WDR82 (WD repeat domain 82) in Bos taurus [A7Z085]

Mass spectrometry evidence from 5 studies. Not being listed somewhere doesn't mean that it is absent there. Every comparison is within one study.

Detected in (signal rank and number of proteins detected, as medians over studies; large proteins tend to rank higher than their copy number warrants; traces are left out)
• myoblasts: #1400 of 4800 (1 study)
• submandibular gland: #1400 of 3100 (1 study)
• arcuate nucleus: #2200 of 4300 (1 study)
• rumen epithelium: #1800 of 3000 (1 study)

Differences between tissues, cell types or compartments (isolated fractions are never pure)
• Bos taurus decellularized extracellular matrix | ovarian cortex vs ovarian medulla | 1.6-fold higher (n=10)